== Proteins extracted from sweet blue lupin seeds (Lupinus angustifolius) with ammonium carbonate buffer (rows 1–266 of 4271) ==

Seeds of narrow-leafed (sweet blue) lupin were ground and extracted in volatile ammonium carbonate buffer. The extract was filtered and freeze-dried. Lupin seed protein consists mainly of four conglutin classes: alpha (11S legumin-like), beta (7S vicilin-like), gamma, and delta (2S albumin). Beta-conglutin is the recognized major allergen Lup an 1.

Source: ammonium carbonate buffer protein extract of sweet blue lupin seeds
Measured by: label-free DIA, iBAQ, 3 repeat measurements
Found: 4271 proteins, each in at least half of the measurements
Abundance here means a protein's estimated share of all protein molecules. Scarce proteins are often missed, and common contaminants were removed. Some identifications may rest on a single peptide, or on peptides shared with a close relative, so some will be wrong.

1. TanjilG_19231 Cupin type-1 domain-containing protein [A0A1J7GN79]	15%
2. TanjilG_32393 Conglutin alpha 2 [F5B8V7]	10%
3. CONALPHA Conglutin alpha 1 [F5B8V6]	8.9%
4. TanjilG_06295 Conglutin delta 1 [F5B8W8]	5.7%
5. LOC109345795 Gamma conglutin 1 [Q42369]	4.5%
6. BETA7 Conglutin beta 7 [F5B8W5]	3.2%
7. TanjilG_22617 Putative TAG factor protein [Q8GSE7]	2.7%
8. TanjilG_01206 Conglutin alpha 3 [F5B8V8]	2.5%
9. BETA4 Conglutin beta 4 [F5B8W2]	2.4%
10. BETA1 Conglutin beta 1 [F5B8V9]	2.3%
11. BETA5 Conglutin beta 5 [F5B8W3]	2%
12. F5B8X0 Conglutin delta 3	1.4%
13. TanjilG_04646 SMP domain-containing protein [A0A4P1RJK8]	1.1%
14. TanjilG_20889 Non-specific lipid-transfer protein [A0A1J7GK84]	1.1%
15. TanjilG_12301 Dehydrin [A0A4P1QYM6]	0.81%
16. TanjilG_04542 Dehydrin [A0A4P1RQC0]	0.78%
17. TanjilG_11789 Conglutin delta 4 [F5B8X1]	0.66%
18. TanjilG_02851 Uncharacterized protein [A0A4P1RM55]	0.59%
19. TanjilG_15244 Uncharacterized protein [A0A1J7GN25]	0.54%
20. TanjilG_23749 lactoylglutathione lyase [A0A1J7G4N6]	0.53%
21. TanjilG_02799 Annexin [A0A1J7HUX7]	0.52%
22. TanjilG_09648 Peroxiredoxin [A0A4P1R4M4]	0.52%
23. BETA2 Conglutin beta 2 [F5B8W0]	0.5%
24. TanjilG_10835 Uncharacterized protein [A0A1J7HGP4]	0.5%
25. TanjilG_04133 Oleosin [A0A4P1RJ87]	0.49%
26. BETA3 Conglutin beta 3 [F5B8W1]	0.49%
27. TanjilG_05964 Lipoxygenase [A0A4P1RE09]	0.48%
28. TanjilG_23180 Conglutin delta 2 [Q99235]	0.48%
29. TanjilG_13195 Uncharacterized protein [A0A4P1RUK0]	0.47%
30. TanjilG_10333 Uncharacterized protein [A0A4P1R4U3]	0.44%
31. TanjilG_01875 Alcohol dehydrogenase 1 [A0A1J7HUZ4]	0.44%
32. F5B8W7 Gamma conglutin 2	0.42%
33. TanjilG_21339 Uncharacterized protein [A0A4P1RNA9]	0.41%
34. TanjilG_09847 SHSP domain-containing protein [A0A4P1QWQ4]	0.38%
35. TanjilG_11602 Water stress and hypersensitive response domain-containing protein [A0A1J7HI11]	0.34%
36. TanjilG_10617 Non-specific lipid-transfer protein [A0A4P1RWD8]	0.34%
37. TanjilG_06325 Knottin scorpion toxin-like domain-containing protein [A0A1J7HZC6]	0.33%
38. TanjilG_06421 SMP domain-containing protein [A0A1J7HRH9]	0.31%
39. TanjilG_02601 Late embryogenesis abundant protein ECP63-like domain-containing protein [A0A4P1R8P6]	0.31%
40. TanjilG_08499 RRM domain-containing protein [A0A4P1R003]	0.3%
41. TanjilG_11573 Glyceraldehyde-3-phosphate dehydrogenase [A0A1J7H741]	0.29%
42. TanjilG_12206 Phosphoglycerate kinase [A0A1J7HFP8]	0.28%
43. TanjilG_31078 thioredoxin-dependent peroxiredoxin [A0A1J7FM65]	0.28%
44. TanjilG_14564 Elongation factor 1-alpha [A0A1J7I5T3]	0.25%
45. TanjilG_03056 AB hydrolase-1 domain-containing protein [A0A4P1RD65]	0.25%
46. TanjilG_27357 Seed biotin-containing protein SBP65 [A0A1J7IAA6]	0.24%
47. TanjilG_10111 SMP domain-containing protein [A0A1J7HL29]	0.24%
48. TanjilG_11319 Triosephosphate isomerase [A0A1J7I561]	0.23%
49. TanjilG_03718 GST N-terminal domain-containing protein [A0A1J7H1R6]	0.23%
50. TanjilG_23978 Uncharacterized protein [A0A1J7GE35]	0.22%
51. TanjilG_05892 Glutaredoxin-dependent peroxiredoxin [A0A4P1RDR7]	0.22%
52. TanjilG_29789 Seed maturation protein [A0A394DDQ8]	0.22%
53. TanjilG_32534 Fructose-bisphosphate aldolase [A0A4P1R8C0]	0.21%
54. TanjilG_14347 Seed maturation protein PM41 [A0A394DB03]	0.2%
55. TanjilG_09497 Heat shock 70 kDa protein [A0A4P1RVZ7]	0.2%
56. TanjilG_24594 SMP domain-containing protein [A0A4P1RKN7]	0.19%
57. TanjilG_06305 Late embryogenesis abundant protein ECP63-like domain-containing protein [A0A394DFB4]	0.19%
58. TanjilG_14355 Thiaminase-2/PQQC domain-containing protein [A0A1J7GNU4]	0.18%
59. TanjilG_04445 Lipoxygenase [A0A4P1RQK2]	0.18%
60. TanjilG_30889 Uncharacterized protein [A0A394D990]	0.18%
61. TanjilG_25269 Nucleoside diphosphate kinase [A0A4P1RVL2]	0.17%
62. TanjilG_19588 Uncharacterized protein [A0A1J7GJX9]	0.17%
63. TanjilG_23401 Peptidyl-prolyl cis-trans isomerase [A0A4P1R9Q2]	0.16%
64. TanjilG_07449 Uncharacterized protein [A0A4P1QUQ5]	0.16%
65. TanjilG_04041 SMP domain-containing protein [A0A4P1RBU7]	0.16%
66. TanjilG_09201 Protein disulfide-isomerase [A0A4P1QXC3]	0.16%
67. TanjilG_29289 superoxide dismutase [A0A1J7HLM0]	0.15%
68. TanjilG_19261 NADP-dependent oxidoreductase domain-containing protein [A0A1J7H488]	0.15%
69. TanjilG_11229 Large ribosomal subunit protein uL18 C-terminal eukaryotes domain-containing protein [A0A1J7GP91]	0.14%
70. TanjilG_03002 Seed biotin-containing protein SBP65-like [A0A4P1RCV4]	0.13%
71. TanjilG_13996 GTP-binding nuclear protein [A0A1J7ILD6]	0.13%
72. TanjilG_27505 11-beta-hydroxysteroid dehydrogenase [A0A4P1R354]	0.13%
73. TanjilG_05554 40S ribosomal protein S6 [A0A1J7HC67]	0.13%
74. TanjilG_03699 Fe2OG dioxygenase domain-containing protein [A0A1J7GXV8]	0.13%
75. TanjilG_28718 Glutaredoxin [A0A1J7GCZ1]	0.12%
76. TanjilG_29906 Knottin scorpion toxin-like domain-containing protein [A0A1J7FPH0]	0.12%
77. TanjilG_32288 glutathione transferase [A0A4P1R0V6]	0.12%
78. TanjilG_23824 SHSP domain-containing protein [A0A4P1QV48]	0.12%
79. TanjilG_28374 Cupin type-1 domain-containing protein [A0A4P1RIP9]	0.12%
80. TanjilG_17190 VOC domain-containing protein [A0A4P1R0U5]	0.11%
81. TanjilG_30135 CBS domain-containing protein [A0A4P1R7A1]	0.11%
82. TanjilG_27674 60S ribosomal protein L13 [A0A4P1RGV8]	0.11%
83. BETA6 Conglutin beta 6 [F5B8W4]	0.11%
84. TanjilG_15950 Putative ubiquitin-40s ribosomal s27a-like protein [A0A182BFF4]	0.11%
85. A0A1J7G7M0 60S ribosomal protein L39	0.1%
86. TanjilG_15035 60S ribosomal protein L27 [A0A1J7GQY9]	0.1%
87. TanjilG_31027 Thioredoxin domain-containing protein [A0A1J7HAM6]	0.1%
88. TanjilG_00210 Ribulose bisphosphate carboxylase large chain [A0A1J7HQT8]	0.098%
89. TanjilG_08370 Malate dehydrogenase [A0A1J7H306]	0.096%
90. A0A394BLC9 50S ribosomal protein L23, chloroplastic	0.093%
91. TanjilG_02154 40S ribosomal protein S7 [A0A1J7ILY7]	0.092%
92. TanjilG_16799 Oil body-associated protein 1A [A0A4P1QZY1]	0.092%
93. TanjilG_29975 Uncharacterized protein [A0A394DDN2]	0.092%
94. TanjilG_12207 Phosphoglycerate kinase [A0A1J7HFV8]	0.092%
95. A0A394DA25 60S ribosomal protein L36	0.092%
96. A0A1J7G1X6 40S ribosomal protein S16	0.09%
97. TanjilG_24006 Uncharacterized protein [A0A1J7HEM9]	0.088%
98. TanjilG_28305 glutathione transferase [A0A4P1RHY1]	0.087%
99. TanjilG_29612 glutathione transferase [A0A4P1R652]	0.087%
100. TanjilG_14458 glutathione transferase [A0A1J7H3Q1]	0.087%
101. A0A4P1R0R4 60S ribosomal protein L12	0.084%
102. TanjilG_09935 5-methyltetrahydropteroyltriglutamate--homocysteine S-methyltransferase [A0A1J7GRY3]	0.084%
103. TanjilG_17763 Guanosine nucleotide diphosphate dissociation inhibitor [A0A4P1RTP2]	0.083%
104. TanjilG_15392 SHSP domain-containing protein [A0A394DC14]	0.081%
105. IRL1 Isoflavone reductase [A0A411P329]	0.081%
106. TanjilG_32847 Ribosomal protein L30 ferredoxin-like fold domain-containing protein [A0A4P1RSG2]	0.08%
107. TanjilG_08620 CBS domain-containing protein [A0A4P1R8F7]	0.078%
108. TanjilG_18039 Uncharacterized protein [A0A1J7GKG9]	0.077%
109. TanjilG_08925 Elongation factor 1-gamma [A0A4P1QP27]	0.077%
110. TanjilG_02743 Translationally-controlled tumor protein homolog [A0A4P1RBR9]	0.074%
111. A0A1J7FZ51 Phosphatidylethanolamine-binding protein	0.073%
112. TanjilG_21952 Uncharacterized protein [A0A1J7IBA0]	0.07%
113. TanjilG_32482 14-3-3 domain-containing protein [A0A394DDL8]	0.069%
114. TanjilG_04772 Elongation factor 1-alpha [A0A4P1RKM3]	0.064%
115. TanjilG_19294 Thioredoxin domain-containing protein [A0A1J7IYZ2]	0.064%
116. TanjilG_09177 40S ribosomal protein S14 [A0A1J7G5J6]	0.064%
117. TanjilG_06145 UDP-arabinopyranose mutase [A0A1J7GVW3]	0.062%
118. TanjilG_28499 Uncharacterized protein [A0A1J7H889]	0.062%
119. TanjilG_27272 Uncharacterized protein [A0A394DHL9]	0.059%
120. TanjilG_09592 Large ribosomal subunit protein uL6 alpha-beta domain-containing protein [A0A394DB78]	0.059%
121. TanjilG_00656 60S acidic ribosomal protein P0 [A0A4P1R7P3]	0.058%
122. A0A1J7HX38 Large ribosomal subunit protein eL22	0.058%
123. TanjilG_02936 Profilin [A0A1J7FZG0]	0.058%
124. TanjilG_00733 Translation elongation factor EF1B beta/delta subunit guanine nucleotide exchange domain-containing protein [A0A4P1R7G6]	0.057%
125. TanjilG_21267 DJ-1/PfpI domain-containing protein [A0A4P1RMC5]	0.055%
126. TanjilG_23651 Poly [ADP-ribose] polymerase [A0A4P1RA46]	0.055%
127. TanjilG_10758 Large ribosomal subunit protein uL6 alpha-beta domain-containing protein [A0A1J7HRB7]	0.054%
128. TanjilG_16687 Aldehyde dehydrogenase family 7 member A1 [A0A4P1QZP2]	0.054%
129. TanjilG_17297 RRM domain-containing protein [A0A4P1R138]	0.054%
130. TanjilG_32466 40S ribosomal protein S19 [A0A1J7HHQ4]	0.054%
131. TanjilG_06910 Actin [A0A4P1QV20]	0.053%
132. TanjilG_20471 phosphopyruvate hydratase [A0A1J7HY57]	0.053%
133. TanjilG_12971 SHSP domain-containing protein [A0A1J7G365]	0.052%
134. TanjilG_27557 Large ribosomal subunit protein uL15/eL18 domain-containing protein [A0A4P1R320]	0.051%
135. TanjilG_25916 KOW domain-containing protein [A0A1J7GYP8]	0.051%
136. TanjilG_15388 Uncharacterized protein [A0A394DBR3]	0.051%
137. TanjilG_01495 UTP--glucose-1-phosphate uridylyltransferase [A0A4P1QVW9]	0.05%
138. TanjilG_08111 Uncharacterized protein [A0A394DQG4]	0.05%
139. TanjilG_17328 Fructose-bisphosphate aldolase [A0A4P1R1D1]	0.05%
140. TanjilG_12794 Uncharacterized protein [A0A1J7HGK1]	0.049%
141. TanjilG_13512 DUF985 domain-containing protein [A0A394D4X9]	0.049%
142. TanjilG_06675 Cysteine proteinase inhibitor [A0A1J7H6C0]	0.049%
143. TanjilG_03676 DJ-1/PfpI domain-containing protein [A0A1J7GXG2]	0.049%
144. TanjilG_15006 Histidine kinase/HSP90-like ATPase domain-containing protein [A0A4P1RAV3]	0.049%
145. TanjilG_03738 Large ribosomal subunit protein uL6 N-terminal domain-containing protein [A0A1J7IM48]	0.048%
146. TanjilG_09579 Uncharacterized protein [A0A394DJ80]	0.048%
147. TanjilG_29155 Carboxypeptidase [A0A1J7HEN2]	0.047%
148. A0A1J7GCP2 40S ribosomal protein S23	0.047%
149. TanjilG_14135 Ribosomal protein L32e [A0A1J7HQQ7]	0.047%
150. TanjilG_24112 40S ribosomal protein S15 [A0A1J7GMB3]	0.047%
151. TanjilG_22817 t-SNARE coiled-coil homology domain-containing protein [A0A4P1RI77]	0.047%
152. A0A1J7G407 Large ribosomal subunit protein eL24	0.046%
153. TanjilG_22422 6-phosphogluconate dehydrogenase, decarboxylating [A0A4P1RSK9]	0.046%
154. TanjilG_23977 40S ribosomal protein S8 [A0A1J7GEB5]	0.046%
155. TanjilG_30891 phosphopyruvate hydratase [A0A1J7FW36]	0.046%
156. TanjilG_13920 Small ribosomal subunit protein uS2 [A0A1J7HDL8]	0.045%
157. TanjilG_28574 Uncharacterized protein [A0A4P1RJC6]	0.045%
158. A0A1J7HEV4 40S ribosomal protein S12	0.045%
159. TanjilG_09290 60S ribosomal protein L18a [A0A394DCF9]	0.044%
160. TanjilG_05856 Ribosomal protein L30 ferredoxin-like fold domain-containing protein [A0A4P1RE21]	0.043%
161. TanjilG_05599 ADP-ribosylation factor [A0A4P1QSM8]	0.043%
162. TanjilG_17384 60S ribosomal protein L7a [A0A4P1R262]	0.043%
163. A0A1J7I2R1 DUF7803 domain-containing protein	0.043%
164. A0A394D9K8 Ribosomal protein L5 C-terminal domain-containing protein	0.042%
165. TanjilG_14829 60S ribosomal protein L32-1 [A0A1J7HJI2]	0.042%
166. TanjilG_13756 Histidine kinase/HSP90-like ATPase domain-containing protein [A0A1J7HA98]	0.042%
167. TanjilG_14610 Translation elongation factor EF1B beta/delta subunit guanine nucleotide exchange domain-containing protein [A0A1J7GRZ4]	0.042%
168. A0A1J7FMU4 60S acidic ribosomal protein P3	0.041%
169. TanjilG_20871 Oleosin [A0A1J7IHL3]	0.041%
170. TanjilG_11774 RNA helicase [A0A4P1R750]	0.041%
171. TanjilG_04269 60S ribosomal protein L31 [A0A1J7HSH6]	0.041%
172. TanjilG_04342 Uncharacterized protein [A0A4P1RQ58]	0.04%
173. TanjilG_08205 Gibberellin-regulated protein [A0A1J7IMW7]	0.04%
174. RBCS Ribulose bisphosphate carboxylase small subunit, chloroplastic [A0A4P1RAS1]	0.039%
175. TanjilG_05287 Serine hydroxymethyltransferase [A0A4P1QVI8]	0.039%
176. TanjilG_05644 Small ribosomal subunit protein uS15 N-terminal domain-containing protein [A0A4P1QSJ2]	0.039%
177. A0A1J7GNP4 60S ribosomal protein L34	0.039%
178. A0A4P1R1I0 Nascent polypeptide-associated complex subunit beta	0.039%
179. TanjilG_25706 SHSP domain-containing protein [A0A1J7H4I1]	0.038%
180. TanjilG_28011 Uncharacterized protein [A0A4P1RGG7]	0.038%
181. TanjilG_14991 Tripeptidyl-peptidase 2 [A0A4P1RAN3]	0.037%
182. TanjilG_17615 small monomeric GTPase [A0A1J7HJL3]	0.037%
183. TanjilG_26739 Enoyl reductase (ER) domain-containing protein [A0A1J7HRG1]	0.037%
184. TanjilG_16433 Uncharacterized protein [A0A1J7H8D7]	0.037%
185. A0A1J7GEH2 40S ribosomal protein S18	0.037%
186. TanjilG_31732 Fumarylacetoacetase [A0A4P1RMJ6]	0.037%
187. TanjilG_32049 Uncharacterized protein [A0A4P1RF67]	0.037%
188. TanjilG_02132 Glutamine synthetase [A0A394D9J7]	0.036%
189. TanjilG_08982 Bifunctional inhibitor/plant lipid transfer protein/seed storage helical domain-containing protein [A0A4P1QP99]	0.036%
190. TanjilG_03626 SOUL heme-binding protein [A0A4P1RW78]	0.036%
191. TanjilG_24715 60S ribosomal protein L35 [A0A4P1RKQ7]	0.036%
192. TanjilG_19889 Alcohol dehydrogenase 1 [A0A1J7IHR9]	0.036%
193. TanjilG_19087 GrpE protein homolog [A0A4P1RS64]	0.035%
194. TanjilG_05260 40S ribosomal protein S27 [A0A1J7FQ33]	0.035%
195. TanjilG_30774 Malate dehydrogenase [A0A1J7HZ08]	0.035%
196. TanjilG_18051 Thioredoxin domain-containing protein [A0A1J7GSV2]	0.035%
197. TanjilG_06217 Uncharacterized protein [A0A1J7HRQ4]	0.035%
198. A0A1J7HPN5 40S ribosomal protein S25	0.035%
199. TanjilG_02657 protein disulfide-isomerase [A0A4P1RB63]	0.035%
200. TanjilG_19491 glutathione transferase [A0A1J7IKU9]	0.035%
201. TanjilG_14983 Low-temperature-induced 65 kDa protein [A0A4P1RAA3]	0.034%
202. TanjilG_19703 Uncharacterized protein [A0A4P1RAG9]	0.034%
203. TanjilG_28790 Tr-type G domain-containing protein [A0A4P1R8L8]	0.033%
204. TanjilG_06830 ATP-dependent (S)-NAD(P)H-hydrate dehydratase [A0A1J7G660]	0.033%
205. TanjilG_12957 Reticulon-like protein [A0A1J7GXD9]	0.033%
206. TanjilG_24851 Glutathione S-transferase [A0A1J7IBW8]	0.033%
207. TanjilG_24069 CBS domain-containing protein [A0A1J7H824]	0.033%
208. TanjilG_30667 SHSP domain-containing protein [A0A4P1RNZ9]	0.033%
209. TanjilG_03391 RRM domain-containing protein [A0A4P1RE01]	0.033%
210. TanjilG_22601 RRM domain-containing protein [A0A4P1RSC2]	0.033%
211. TanjilG_27129 ADF-H domain-containing protein [A0A4P1QW60]	0.032%
212. TanjilG_02482 Germin-like protein [A0A394DEH0]	0.032%
213. TanjilG_12702 Aldehyde dehydrogenase [A0A4P1QZ06]	0.032%
214. TanjilG_02643 Ribosomal protein L19 [A0A4P1RBG6]	0.032%
215. TanjilG_13260 Eukaryotic translation initiation factor 5A [A0A4P1RUN2]	0.032%
216. TanjilG_12993 Cupin type-1 domain-containing protein [A0A1J7GYY7]	0.032%
217. TanjilG_26677 Nitrile-specifier protein 5 [A0A394DCM0]	0.032%
218. TanjilG_07300 Germin-like protein [A0A4P1RIQ2]	0.031%
219. TanjilG_04605 Glutamate decarboxylase [A0A4P1RQZ7]	0.03%
220. TanjilG_29007 60S ribosomal protein L13a [A0A4P1RTE2]	0.03%
221. TanjilG_26797 60S ribosomal protein L21 [A0A4P1RIS0]	0.03%
222. TanjilG_28680 UDP-glucose 4-epimerase [A0A1J7FZE2]	0.03%
223. TanjilG_07961 Actin [A0A1J7GPF5]	0.03%
224. TanjilG_29248 60S acidic ribosomal protein P1 [A0A1J7IL70]	0.03%
225. EIF6 Eukaryotic translation initiation factor 6 [A0A1J7HXR3]	0.029%
226. TanjilG_29509 KOW domain-containing protein [A0A4P1R5F0]	0.029%
227. TanjilG_08334 40S ribosomal protein S12 [A0A394DG84]	0.029%
228. A0A394CID0 40S ribosomal protein S30	0.029%
229. TanjilG_33052 Histone-binding protein RBBP4-like N-terminal domain-containing protein [A0A4P1RNN9]	0.029%
230. TanjilG_16796 NTF2 domain-containing protein [A0A4P1R0C7]	0.029%
231. TanjilG_00520 SHSP domain-containing protein [A0A4P1QXC5]	0.029%
232. TanjilG_06887 Leucine-rich repeat-containing N-terminal plant-type domain-containing protein [A0A4P1QV68]	0.029%
233. A0A1J7HQZ8 Translocon-associated protein subunit beta	0.028%
234. TanjilG_26357 Translationally-controlled tumor protein homolog [A0A4P1R2J6]	0.028%
235. TanjilG_04911 Formate dehydrogenase, mitochondrial [A0A394DNG9]	0.028%
236. TanjilG_26197 Lipocalin/cytosolic fatty-acid binding domain-containing protein [A0A4P1R2G3]	0.028%
237. TanjilG_14868 peptidylprolyl isomerase [A0A1J7G756]	0.028%
238. TanjilG_06025 Elongation factor 1-alpha [A0A4P1RIY5]	0.027%
239. TanjilG_04229 glutathione transferase [A0A4P1RPI1]	0.027%
240. TanjilG_07598 Uncharacterized protein [A0A1J7IS57]	0.027%
241. TanjilG_27729 Nodulin-related protein 1 [A0A4P1RHJ0]	0.027%
242. PFP-BETA Pyrophosphate--fructose 6-phosphate 1-phosphotransferase subunit beta [A0A4P1QW91]	0.026%
243. TanjilG_01311 Ribosomal protein [A0A4P1RFB7]	0.026%
244. TanjilG_28302 Large ribosomal subunit protein uL4 C-terminal domain-containing protein [A0A4P1RIH7]	0.026%
245. TanjilG_03290 UDP-glucuronate decarboxylase [A0A4P1RDQ6]	0.026%
246. TanjilG_30859 Peptidyl-prolyl cis-trans isomerase [A0A1J7HAA6]	0.025%
247. TanjilG_29154 Desiccation-related protein PCC13-62-like [A0A1J7GI88]	0.025%
248. TanjilG_16126 Tubulin beta chain [A0A1J7HGN7]	0.025%
249. TanjilG_28595 thioredoxin-dependent peroxiredoxin [A0A4P1RIW9]	0.025%
250. TanjilG_24991 AB hydrolase-1 domain-containing protein [A0A1J7HC63]	0.025%
251. TanjilG_15052 Cupin type-1 domain-containing protein [A0A1J7HKF5]	0.025%
252. TanjilG_27644 14-3-3 domain-containing protein [A0A1J7HGH3]	0.024%
253. TanjilG_18188 DUF642 domain-containing protein [A0A1J7IGH5]	0.024%
254. TanjilG_18792 Cytosol aminopeptidase domain-containing protein [A0A1J7H9V6]	0.024%
255. TanjilG_25341 NAD(P)-binding domain-containing protein [A0A4P1RVC3]	0.024%
256. TanjilG_15408 AMMECR1 domain-containing protein [A0A4P1RLF6]	0.024%
257. TanjilG_27489 Clp R domain-containing protein [A0A4P1R326]	0.024%
258. TanjilG_17369 Uncharacterized protein [A0A4P1R1A0]	0.024%
259. TanjilG_12333 Uncharacterized protein [A0A4P1QY24]	0.024%
260. TanjilG_29284 Tryptophan synthase beta chain-like PALP domain-containing protein [A0A1J7HKZ4]	0.024%
261. A0A1J7H0X5 Ribosomal protein eL8/eL30/eS12/Gadd45 domain-containing protein	0.023%
262. TanjilG_23642 Uncharacterized protein [A0A4P1R9S0]	0.023%
263. TanjilG_22341 Cysteine proteinase inhibitor [A0A1J7GMP5]	0.023%
264. TanjilG_06118 Uncharacterized protein [A0A1J7HMK6]	0.023%
265. TanjilG_17913 Importin subunit alpha [A0A1J7HLM2]	0.023%
266. TanjilG_23605 RuBisCO large subunit-binding protein subunit alpha [A0A4P1RAA0]	0.023%

The top of the list is dominated by conglutins of all four classes, with several alpha, beta and delta isoforms quantified separately. Further down are lipid-transfer proteins, oleosin, dehydrins and seed maturation proteins, together with common glycolytic enzymes such as glyceraldehyde-3-phosphate dehydrogenase and triosephosphate isomerase.